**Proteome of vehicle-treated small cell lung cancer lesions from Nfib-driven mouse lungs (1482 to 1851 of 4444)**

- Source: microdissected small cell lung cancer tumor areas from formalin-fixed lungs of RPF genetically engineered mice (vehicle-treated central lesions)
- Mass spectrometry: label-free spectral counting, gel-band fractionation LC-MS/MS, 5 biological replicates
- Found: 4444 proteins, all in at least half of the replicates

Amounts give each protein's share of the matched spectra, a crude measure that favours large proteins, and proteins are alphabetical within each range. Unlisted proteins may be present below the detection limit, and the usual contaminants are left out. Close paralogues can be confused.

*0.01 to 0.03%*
- Aacs Acetoacetyl-CoA synthetase
- Abhd14b Putative protein-lysine deacylase ABHD14B
- Abr Active breakpoint cluster region-related protein
- Ace/Ace3 Angiotensin-converting enzyme
- Acp1 Low molecular weight phosphotyrosine protein phosphatase
- Actr1b Beta-centractin
- Adi1 Acireductone dioxygenase
- Adprh ADP-ribosylhydrolase ARH1
- Afm Afamin
- Agfg1 Arf-GAP domain and FG repeat-containing protein 1
- Agk Acylglycerol kinase, mitochondrial
- Agps Alkyldihydroxyacetonephosphate synthase, peroxisomal
- Aimp2 Aminoacyl tRNA synthase complex-interacting multifunctional protein 2
- Aip AH receptor-interacting protein
- Ak3 GTP:AMP phosphotransferase AK3, mitochondrial
- Akap5 A-kinase anchor protein 5
- Akap8 A-kinase anchor protein 8
- Aldh1a7 Aldehyde dehydrogenase, cytosolic 1
- Ampd2 AMP deaminase 2
- Ap1m1 AP-1 complex subunit mu-1
- Apcs Serum amyloid P-component
- Apmap Adipocyte plasma membrane-associated protein
- Aprt Adenine phosphoribosyltransferase
- Arf5 ADP-ribosylation factor 5
- Arfgap2 ADP-ribosylation factor GTPase-activating protein 2
- Arhgdib Rho GDP-dissociation inhibitor 2
- Arl6ip5 PRA1 family protein 3
- Arpc1a Actin-related protein 2/3 complex subunit 1A
- Atp2a3 Sarcoplasmic/endoplasmic reticulum calcium ATPase 3
- Atp5pf ATP synthase peripheral stalk subunit F6, mitochondrial
- Atp6v0d1 V-type proton ATPase subunit d 1
- Atp6v1d V-type proton ATPase subunit D
- Atp8a1/Atp8a2 Phospholipid-transporting ATPase IA
- Azgp1 Zinc-alpha-2-glycoprotein
- Bag1 BAG family molecular chaperone regulator 1
- Bpnt1 3'(2'),5'-bisphosphate nucleotidase 1
- Bsg Basigin
- Btf3l4 Transcription factor BTF3 homolog 4
- Bud31 Protein BUD31 homolog
- Cand2 Cullin-associated NEDD8-dissociated protein 2
- Cav1/Cav3 Caveolin-1
- Ccdc124 Coiled-coil domain-containing protein 124
- Ccdc88a Girdin
- Cdc23 Cell division cycle protein 23 homolog
- Cdk2/Cdk3 Cyclin-dependent kinase 2
- Cdk4/Cdk14/Cdk16 Cyclin-dependent kinase 4
- Cdkn1b Cyclin-dependent kinase inhibitor 1B
- Cfd Complement factor D
- Cfl2 Cofilin-2
- Chga Chromogranin-A
- Chordc1 Cysteine and histidine-rich domain-containing protein 1
- Clasp1 CLIP-associating protein 1
- Clic5 Chloride intracellular channel protein 5
- Cnn2 Calponin-2
- Cnot9 CCR4-NOT transcription complex subunit 9
- Col14a1 Collagen alpha-1(XIV) chain
- Col6a1 Collagen alpha-1(VI) chain
- Copg2 Coatomer subunit gamma-2
- Cops7a COP9 signalosome complex subunit 7a
- Coq9 Ubiquinone biosynthesis protein COQ9, mitochondrial
- Cpsf2 Cleavage and polyadenylation specificity factor subunit 2
- Cpsf3 Cleavage and polyadenylation specificity factor subunit 3
- Cpt2 Carnitine O-palmitoyltransferase 2, mitochondrial
- Crk Adapter molecule crk
- Crkl Crk-like protein
- Csnk2a2 Casein kinase II subunit alpha'
- Csnk2b Casein kinase II subunit beta
- Csrp3 Cysteine and glycine-rich protein 3
- Ctcf Transcriptional repressor CTCF
- Ctsa Lysosomal protective protein
- Ctss Cathepsin S
- Ctsz Cathepsin Z
- Cul1 Cullin-1
- Cyb5r1 NADH-cytochrome b5 reductase 1
- Ddx39a ATP-dependent RNA helicase DDX39A
- Decr1 2,4-dienoyl-CoA reductase [(3E)-enoyl-CoA-producing], mitochondrial
- Dhx36 ATP-dependent DNA/RNA helicase DHX36
- Dnajb1 DnaJ homolog subfamily B member 1
- Dock11 Dedicator of cytokinesis protein 11
- Dtymk Thymidylate kinase
- Eef1a2 Elongation factor 1-alpha 2
- Eif1ax Eukaryotic translation initiation factor 1A, X-chromosomal
- Eif3j1/Eif3j2 Eukaryotic translation initiation factor 3 subunit J-A
- Eif3k Eukaryotic translation initiation factor 3 subunit K
- Eloc Elongin-C
- Elp2 Elongator complex protein 2
- Eml2 Echinoderm microtubule-associated protein-like 2
- Enpep Glutamyl aminopeptidase
- Epm2aip1 EPM2A-interacting protein 1
- Erc1/Erc2 ELKS/Rab6-interacting/CAST family member 1
- Ergic1 Endoplasmic reticulum-Golgi intermediate compartment protein 1
- Ero1a ERO1-like protein alpha
- Erp29 Endoplasmic reticulum resident protein 29
- Fabp3 Fatty acid-binding protein, heart
- Fabp4/Fabp9 Fatty acid-binding protein, adipocyte
- Fads2 Acyl-CoA 6-desaturase
- Faf1 FAS-associated factor 1
- Faf2 FAS-associated factor 2
- Fah Fumarylacetoacetase
- Fam162a Protein FAM162A
- Fam50a/Fam50b Protein FAM50A
- Fbln1 Fibulin-1
- Fis1 Mitochondrial fission 1 protein
- Fmo2 Dimethylaniline monooxygenase [N-oxide-forming] 2
- Fsd1l FSD1-like protein
- Galk1 Galactokinase
- Gimap4 GTPase IMAP family member 4
- Gmppb Mannose-1-phosphate guanylyltransferase catalytic subunit beta
- Gna11 Guanine nucleotide-binding protein subunit alpha-11
- Gorasp2 Golgi reassembly-stacking protein 2
- Gphn Gephyrin
- Gse1 Genetic suppressor element 1
- Gsk3b Glycogen synthase kinase-3 beta
- Gsta3/Gsta1/Gsta2 Glutathione S-transferase A3
- Guk1 Guanylate kinase
- Gusb Beta-glucuronidase
- Hat1 Histone acetyltransferase type B catalytic subunit
- Hint2 Adenosine 5'-monophosphoramidase HINT2
- Hirip3 HIRA-interacting protein 3
- Hmgn5 High mobility group nucleosome-binding domain-containing protein 5
- Hnrnph2 Heterogeneous nuclear ribonucleoprotein H2
- Hoxb6/Hoxb7 Homeobox protein Hox-B6
- Hsd17b12 Very-long-chain 3-oxoacyl-CoA reductase
- Hspa2 Heat shock-related 70 kDa protein 2
- Idi1 Isopentenyl-diphosphate Delta-isomerase 1
- Igfbp2 Insulin-like growth factor-binding protein 2
- Ints3 Integrator complex subunit 3
- Iqgap2 Ras GTPase-activating-like protein IQGAP2
- Irf2bp2 Interferon regulatory factor 2-binding protein 2
- Itga6 Integrin alpha-6
- Jpt2 Jupiter microtubule associated homolog 2
- Kif22 Kinesin-like protein KIF22
- Kpna4 Importin subunit alpha-3
- Lamb2 Laminin subunit beta-2
- Lamc1/Lamc3 Laminin subunit gamma-1
- Lig3 DNA ligase 3
- Lin7c Protein lin-7 homolog C
- Lman2 Vesicular integral-membrane protein VIP36
- Lrba Lipopolysaccharide-responsive and beige-like anchor protein
- Lrrc40 Leucine-rich repeat-containing protein 40
- Lsm14a Protein LSM14 homolog A
- Lyar Cell growth-regulating nucleolar protein
- Lypla2 Acyl-protein thioesterase 2
- M6pr Cation-dependent mannose-6-phosphate receptor
- Map1a Microtubule-associated protein 1A
- Map4k4 Mitogen-activated protein kinase kinase kinase kinase 4
- Mapk8ip3 C-Jun-amino-terminal kinase-interacting protein 3
- Mapt Microtubule-associated protein tau
- Mbd3 Methyl-CpG-binding domain protein 3
- Metap1 Methionine aminopeptidase 1
- Mia3 Transport and Golgi organization protein 1 homolog
- Morf4l1 Mortality factor 4-like protein 1
- Mpp2 MAGUK p55 subfamily member 2
- Mvp Major vault protein
- Mycbp2 E3 ubiquitin-protein ligase MYCBP2
- Myo18a Unconventional myosin-XVIIIa
- Naa25 N-alpha-acetyltransferase 25, NatB auxiliary subunit
- Naa50 N-alpha-acetyltransferase 50
- Naxe NAD(P)H-hydrate epimerase
- Nbea Neurobeachin
- Ncapg2 Condensin-2 complex subunit G2
- Ncdn Neurochondrin
- Ndufa8 NADH dehydrogenase [ubiquinone] 1 alpha subcomplex subunit 8
- Ndufb10 NADH dehydrogenase [ubiquinone] 1 beta subcomplex subunit 10
- Ndufb9 NADH dehydrogenase [ubiquinone] 1 beta subcomplex subunit 9
- Nedd8 Ubiquitin-like protein NEDD8
- Nelfb Negative elongation factor B
- Nid1 Nidogen-1
- Nipsnap2 Protein NipSnap homolog 2
- Nnt NAD(P) transhydrogenase, mitochondrial
- Npepl1 Probable aminopeptidase NPEPL1
- Nploc4 Nuclear protein localization protein 4 homolog
- Nt5c3b 7-methylguanosine phosphate-specific 5'-nucleotidase
- Nup210 Nuclear pore membrane glycoprotein 210
- Nup214 Nuclear pore complex protein Nup214
- Nup54 Nuclear pore complex protein Nup54
- Nup98 Nuclear pore complex protein Nup98-Nup96
- Nusap1 Nucleolar and spindle-associated protein 1
- Nvl Nuclear valosin-containing protein-like
- Osgep tRNA N6-adenosine threonylcarbamoyltransferase
- Ostf1 Osteoclast-stimulating factor 1
- Otud4 OTU domain-containing protein 4
- Oxsr1 Serine/threonine-protein kinase OSR1
- P03987 Ig gamma-3 chain C region
- P4ha1 Prolyl 4-hydroxylase subunit alpha-1
- Pacs1 Phosphofurin acidic cluster sorting protein 1
- Pakap PALM2-AKAP2 fusion protein
- Pbdc1 Protein PBDC1
- Pbk Lymphokine-activated killer T-cell-originated protein kinase
- Pcbp4 Poly(rC)-binding protein 4
- Pck2/Pck1 Phosphoenolpyruvate carboxykinase [GTP], mitochondrial
- Pclaf PCNA-associated factor
- Pcsk1 Neuroendocrine convertase 1
- Pdcd6 Programmed cell death protein 6
- Pes1 Pescadillo homolog
- Pfdn2 Prefoldin subunit 2
- Pfdn5 Prefoldin subunit 5
- Pgm2 Phosphopentomutase
- Pgp Glycerol-3-phosphate phosphatase
- Pgrmc2 Membrane-associated progesterone receptor component 2
- Phactr4/Phactr1 Phosphatase and actin regulator 4
- Phf6 PHD finger protein 6
- Phyhipl Phytanoyl-CoA hydroxylase-interacting protein-like
- Plp2 Proteolipid protein 2
- Pmpca Mitochondrial-processing peptidase subunit alpha
- Polr2e DNA-directed RNA polymerases I, II, and III subunit RPABC1
- Pou2f1 POU domain, class 2, transcription factor 1
- Ppa2 Inorganic pyrophosphatase 2, mitochondrial
- Ppil1 Peptidyl-prolyl cis-trans isomerase-like 1
- Ppme1 Protein phosphatase methylesterase 1
- Ppp2r5e/Ppp2r5b Serine/threonine-protein phosphatase 2A 56 kDa regulatory subunit epsilon isoform
- Prc1 Protein regulator of cytokinesis 1
- Prdx3 Thioredoxin-dependent peroxide reductase, mitochondrial
- Prkra Interferon-inducible double-stranded RNA-dependent protein kinase activator A
- Prpsap1 Phosphoribosyl pyrophosphate synthase-associated protein 1
- Psme3 Proteasome activator complex subunit 3
- Pygl Glycogen phosphorylase, liver form
- Pym1 Partner of Y14 and mago
- Rab35 Ras-related protein Rab-35
- Rab3a Ras-related protein Rab-3A
- Rab8a Ras-related protein Rab-8A
- Rae1 mRNA export factor
- Ralb Ras-related protein Ral-B
- Rbbp5 Retinoblastoma-binding protein 5
- Rfc2 Replication factor C subunit 2
- Rhot1 Mitochondrial Rho GTPase 1
- Rnf20 E3 ubiquitin-protein ligase BRE1A
- Rnf213 E3 ubiquitin-protein ligase RNF213
- Rplp1 Large ribosomal subunit protein P1
- Rps24 Small ribosomal subunit protein eS24
- Rps6ka1/Rps6ka2/Mastl/… Ribosomal protein S6 kinase alpha-1
- Rps6ka5 Ribosomal protein S6 kinase alpha-5
- S100a6 Protein S100-A6
- Safb2 Scaffold attachment factor B2
- Sbds Ribosome maturation protein SBDS
- Scaf8 SR-related and CTD-associated factor 8
- Selenoh Selenoprotein H
- Serpind1 Heparin cofactor 2
- Serpine2 Glia-derived nexin
- Setd3 Actin-histidine N-methyltransferase
- Sf3b6 Splicing factor 3B subunit 6
- Sh3glb1 Endophilin-B1
- Sh3glb2 Endophilin-B2
- Shmt1 Serine hydroxymethyltransferase, cytosolic
- Slc25a13 Electrogenic aspartate/glutamate antiporter SLC25A13, mitochondrial
- Slk STE20-like serine/threonine-protein kinase
- Smap Small acidic protein
- Smap2 Stromal membrane-associated protein 2
- Snca Alpha-synuclein
- Sncb Beta-synuclein
- Snrpe Small nuclear ribonucleoprotein E
- Snx4 Sorting nexin-4
- Snx5 Sorting nexin-5
- Spats2 Spermatogenesis-associated serine-rich protein 2
- Src/Hck Proto-oncogene tyrosine-protein kinase Src
- Sri Sorcin
- Srp54 Signal recognition particle subunit SRP54
- Srprb Signal recognition particle receptor subunit beta
- Ssr4 Translocon-associated protein subunit delta
- Stag1 Cohesin subunit SA-1
- Stmn2 Stathmin-2
- Strn4 Striatin-4
- Stt3a Dolichyl-diphosphooligosaccharide--protein glycosyltransferase subunit STT3A
- Stub1 E3 ubiquitin-protein ligase CHIP
- Syap1 Synapse-associated protein 1
- Sympk Symplekin
- Syn1 Synapsin-1
- Syt1/Syt5 Synaptotagmin-1
- Tbc1d1 TBC1 domain family member 1
- Tecr Very-long-chain enoyl-CoA reductase
- Terf2 Telomeric repeat-binding factor 2
- Thbs4/Comp Thrombospondin-4
- Thoc2 THO complex subunit 2
- Timm44 Mitochondrial import inner membrane translocase subunit TIM44
- Tmsb4x Thymosin beta-4
- Tmx3 Protein disulfide-isomerase TMX3
- Tmx4 Thioredoxin-related transmembrane protein 4
- Tnks1bp1 182 kDa tankyrase-1-binding protein
- Tnni3 Troponin I, cardiac muscle
- Tppp3 Tubulin polymerization-promoting protein family member 3
- Trappc3 Trafficking protein particle complex subunit 3
- Trim33 E3 ubiquitin-protein ligase TRIM33
- Trit1 tRNA dimethylallyltransferase
- Trnt1 CCA tRNA nucleotidyltransferase 1, mitochondrial
- Trrap Transformation/transcription domain-associated protein
- Tsfm Elongation factor Ts, mitochondrial
- Twf2 Twinfilin-2
- Uba3 NEDD8-activating enzyme E1 catalytic subunit
- Ube2v2 Ubiquitin-conjugating enzyme E2 variant 2
- Ubl4a Ubiquitin-like protein 4A
- Ugp2 UTP--glucose-1-phosphate uridylyltransferase
- Usp39 Ubiquitin carboxyl-terminal hydrolase 39
- Vac14 Protein VAC14 homolog
- Vps13c Intermembrane lipid transfer protein VPS13C
- Vps26b Vacuolar protein sorting-associated protein 26B
- Wasl Actin nucleation-promoting factor WASL
- Wdr82 WD repeat-containing protein 82
- Xpnpep1/Ice1 Xaa-Pro aminopeptidase 1
- Ykt6 Synaptobrevin homolog YKT6
- Zc3h14 Zinc finger CCCH domain-containing protein 14
- Zc3h4 Zinc finger CCCH domain-containing protein 4
- Zmym4 Zinc finger MYM-type protein 4
- Znf22 Zinc finger protein 22

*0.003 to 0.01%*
- Acox1 Peroxisomal acyl-coenzyme A oxidase 1
- Acsl5 Long-chain-fatty-acid--CoA ligase 5
- Afg3l2 Mitochondrial inner membrane m-AAA protease component AFG3L2
- Aldh16a1 Aldehyde dehydrogenase family 16 member A1
- Ap1b1 AP-1 complex subunit beta-1
- Arf4 ADP-ribosylation factor 4
- Atp5f1d ATP synthase F(1) complex subunit delta, mitochondrial
- Bcl2l13 Bcl-2-like protein 13
- Brox BRO1 domain-containing protein BROX
- Cd36 Platelet glycoprotein 4
- Champ1 Chromosome alignment-maintaining phosphoprotein 1
- Ciapin1 Anamorsin
- Cirbp Cold-inducible RNA-binding protein
- Csnk1a1 Casein kinase I isoform alpha
- Eppk1 Epiplakin
- Erlin2 Erlin-2
- Gmds GDP-mannose 4,6 dehydratase
- Gna13/Gnaz Guanine nucleotide-binding protein subunit alpha-13
- Gnl1 Guanine nucleotide-binding protein-like 1
- Gtf2b Transcription initiation factor IIB
- Hdhd2 Haloacid dehalogenase-like hydrolase domain-containing protein 2
- Hmox2 Heme oxygenase 2
- Iars2 Isoleucine--tRNA ligase, mitochondrial
- Ivd Isovaleryl-CoA dehydrogenase, mitochondrial
- Jpt1 Jupiter microtubule associated homolog 1
- Klkb1 Plasma kallikrein
- Lsm14b Protein LSM14 homolog B
- Mavs Mitochondrial antiviral-signaling protein
- Me1 NADP-dependent malic enzyme
- Mtap S-methyl-5'-thioadenosine phosphorylase
- Myo6 Unconventional myosin-VI
- Naa10 N-alpha-acetyltransferase 10
- Naxd ATP-dependent (S)-NAD(P)H-hydrate dehydratase
- Ncapd3 Condensin-2 complex subunit D3
- Ncor2 Nuclear receptor corepressor 2
- Ndufb4 NADH dehydrogenase [ubiquinone] 1 beta subcomplex subunit 4
- Ndufb7 NADH dehydrogenase [ubiquinone] 1 beta subcomplex subunit 7
- Nipsnap1 Protein NipSnap homolog 1
- Nit2 Omega-amidase NIT2
- Oxr1 Oxidation resistance protein 1
- Pgap1 GPI inositol-deacylase
- Phpt1 14 kDa phosphohistidine phosphatase
- Pitpnm2 Membrane-associated phosphatidylinositol transfer protein 2
- Ppp6c Serine/threonine-protein phosphatase 6 catalytic subunit
- Prkaca cAMP-dependent protein kinase catalytic subunit alpha
- Pygm Glycogen phosphorylase, muscle form
- Scg2 Secretogranin-2
- Scly Selenocysteine lyase
- Sf3a2 Splicing factor 3A subunit 2
- Sh3bgrl3 SH3 domain-binding glutamic acid-rich-like protein 3
- Smarcd2 SWI/SNF-related matrix-associated actin-dependent regulator of chromatin subfamily D member 2
- Spast Spastin
- Stoml2 Stomatin-like protein 2, mitochondrial
- Stx7 Syntaxin-7
- Sumo1 Small ubiquitin-related modifier 1
- Tbcd Tubulin-specific chaperone D
- Tfam Transcription factor A, mitochondrial
- Tfip11 Tuftelin-interacting protein 11
- Thoc1 THO complex subunit 1
- Timeless Protein timeless homolog
- Tmem43 Transmembrane protein 43
- Tnpo3 Transportin-3
- Tst Thiosulfate sulfurtransferase
- Uba5 Ubiquitin-like modifier-activating enzyme 5
- Ube2l3 Ubiquitin-conjugating enzyme E2 L3
- Ufd1 Ubiquitin recognition factor in ER-associated degradation protein 1
- Usp47 Ubiquitin carboxyl-terminal hydrolase 47